**Mus musculus Fsd2 (Fibronectin type III and SPRY domain-containing protein 2) [Q8BZ52]**

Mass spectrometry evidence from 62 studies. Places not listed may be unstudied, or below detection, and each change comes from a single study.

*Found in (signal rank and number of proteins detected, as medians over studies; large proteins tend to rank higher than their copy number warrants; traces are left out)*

- quadriceps muscle [rank 790 of 3100 (3 studies, 700 to 1300)]
- gastrocnemius muscle [rank 950 of 3100 (6 studies, 300 to 1200)]
- rectus femoris muscle [rank 1000 of 2700 (1 study)]
- skeletal muscle fibers [rank 850 of 1700 (2 studies, 480 to 1200)]
- triceps brachii muscle [rank 960 of 2000 (1 study)]
- soleus muscle [rank 1500 of 4900 (4 studies, 1200 to 1800)]
- muscle [rank 1300 of 3500 (1 study)]
- diaphragm [rank 1700 of 6100 (1 study)]
- skeletal muscle [rank 1300 of 3300 (15 studies, middle half 1000 to 1600)]
- tibialis anterior muscle [rank 1000 of 2000 (3 studies, 760 to 1200)]
- right ventricle [rank 1700 of 4900 (3 studies, 1200 to 2600)]
- left ventricle [rank 1700 of 4800 (5 studies, 1200 to 2500)]
- left atrium [rank 1800 of 5300 (2 studies, 1400 to 2300)]
- cardiomyocytes [rank 2000 of 5800 (2 studies, 1200 to 2800)]
- right atrium [rank 2000 of 5500 (2 studies, 1500 to 2400)]
- heart [rank 1900 of 4500 (21 studies, middle half 1500 to 2300)]
- heart left ventricle [rank 2000 of 5000 (3 studies, 1700 to 2000)]
- muscle-tendon junction [rank 1800 of 3400 (1 study)]
- liver [rank 4400 of 6600 (2 studies, 3700 to 5100)]

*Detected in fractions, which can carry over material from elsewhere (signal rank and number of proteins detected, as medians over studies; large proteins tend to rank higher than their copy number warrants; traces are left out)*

- skeletal muscle, insoluble fraction [rank 390 of 1800 (1 study)]

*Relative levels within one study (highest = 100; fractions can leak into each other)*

- skeletal muscle 100, heart 48

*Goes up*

- zileuton vs vehicle gel, both with imiquimod — back skin of adult mice — 1.9× (n=6)

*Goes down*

- COX10 knockout vs wild type — gastrocnemius muscle of adult male mice — 1.6× (n=3)
- heterozygous Chchd10 mutant knock-in vs wild type — heart tissue of mice — 2.1× (n=4)
- Pkp2 conditional knockout vs control — right ventricle of mice — 1.9× (n=5)